**PE 15:0_18:0**

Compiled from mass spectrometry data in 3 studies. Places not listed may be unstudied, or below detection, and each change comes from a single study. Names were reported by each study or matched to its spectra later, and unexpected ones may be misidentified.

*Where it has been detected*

• whole body (Haemonchus contortus) | 1 study
• stool (Homo sapiens) | 1 study
• feces (Mus musculus) | 1 study